## TGGT1_219270, Multi-pass transmembrane protein, Toxoplasma gondii

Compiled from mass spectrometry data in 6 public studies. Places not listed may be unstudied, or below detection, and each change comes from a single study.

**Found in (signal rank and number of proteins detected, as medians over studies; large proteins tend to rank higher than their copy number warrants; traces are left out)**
tachyzoites [no. 580 of 4400 (3 studies, 240 to 1600)]
cultured cells [no. 660 of 2600 (1 study)]

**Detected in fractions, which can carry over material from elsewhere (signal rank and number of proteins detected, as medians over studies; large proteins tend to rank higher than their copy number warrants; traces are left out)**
tachyzoites, cytoskeleton [no. 150 of 980 (1 study)]

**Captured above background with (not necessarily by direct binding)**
TgTEP-TurboID vs wild type, 30 min biotin — streptavidin pull-downs of biotinylated proteins from Toxoplasma gondii RH tachyzoites — 8.2-fold (n=3)